== AXS2 UDP-D-apiose/UDP-D-xylose synthase 2, Arabidopsis thaliana ==

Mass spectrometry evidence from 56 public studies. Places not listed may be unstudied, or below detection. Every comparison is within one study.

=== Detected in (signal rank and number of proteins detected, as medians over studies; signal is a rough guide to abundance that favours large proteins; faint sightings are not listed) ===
  leaf epidermis; no. 110 of 3700 (1 study)
  leaf epidermis (Arabidopsis thaliana with Fusarium graminearum); no. 170 of 3600 (1 study)
  mature pollen; no. 350 of 3700 (1 study)
  rosette; no. 400 of 2500 (5 studies, 140 to 800)
  shoot; no. 600 of 4100 (6 studies, 370 to 1500)
  root; no. 710 of 4800 (7 studies, 150 to 940)
  seedling; no. 700 of 3800 (19 studies, middle half 470 to 1300)
  leaf; no. 670 of 2600 (12 studies, middle half 510 to 1100)
  seedling (Arabidopsis thaliana with Actinacidiphila cocklensis); no. 680 of 2400 (1 study)
  seedling (Arabidopsis thaliana with Actinacidiphila bryophytorum); no. 680 of 2400 (1 study)
  whole plant; no. 1400 of 4600 (5 studies, 790 to 2200)
  embryo; no. 1200 of 1900 (1 study)
  dry seed; no. 1900 of 2800 (1 study)
  cell suspension culture; no. 2800 of 4800 (1 study)
  seed; no. 4800 of 7800 (1 study)

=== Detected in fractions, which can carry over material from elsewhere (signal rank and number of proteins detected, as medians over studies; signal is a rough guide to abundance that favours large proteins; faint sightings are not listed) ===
  hypocotyl, cytosol; no. 35 of 2900 (1 study)
  cell suspension culture, soluble fraction; no. 590 of 6000 (1 study)
  leaf, apoplastic fluid; no. 380 of 1300 (1 study)

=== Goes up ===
  48 h vs 26 h after imbibition [seeds of Arabidopsis thaliana Col-0]: 26x (n=3)
  light-grown vs dark-grown [Arabidopsis thaliana cell suspension cultures]: 1.9x (n=4)
  nitrogen starvation vs control with nitrogen [Arabidopsis thaliana Col-0 plants]: 1.9x (n=4)
  nitrogen starvation vs control with nitrogen, in atg5 knockout [Arabidopsis thaliana plants]: 1.6x (n=4)
  nitrogen starvation vs control with nitrogen, in atg7 knockout [Arabidopsis thaliana plants]: 1.7x (n=4)
  nitrogen starvation vs control with nitrogen, in atg8 nine-gene mutant [Arabidopsis thaliana plants]: 1.6x (n=4)

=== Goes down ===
  var1-1 mutant vs wild type, under cold stress at 12 °C [whole Arabidopsis thaliana plants]: 1.6x (n=3)
  carbon starvation vs control with carbon, in atg5 knockout [Arabidopsis thaliana plants]: 1.6x (n=4)